## leuB (3-isopropylmalate dehydrogenase), Streptomyces coelicolor

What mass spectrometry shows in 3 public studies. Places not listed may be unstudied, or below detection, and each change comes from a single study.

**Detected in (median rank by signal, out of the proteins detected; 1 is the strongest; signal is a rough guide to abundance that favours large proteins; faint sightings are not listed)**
- cultured cells  rank 120 of 1800 (3 studies, 70 to 820)

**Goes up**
- strain 2H1I vs wild type [Streptomyces coelicolor colonies grown on SFM agar]: 3.3-fold (n=3)
- strain 8H1B vs wild type [Streptomyces coelicolor colonies grown on SFM agar]: 2.5-fold (n=3)
- strain 9H1A vs wild type [Streptomyces coelicolor colonies grown on SFM agar]: 3.4-fold (n=3)
- strain 9H1B vs wild type [Streptomyces coelicolor colonies grown on SFM agar]: 2.3-fold (n=3)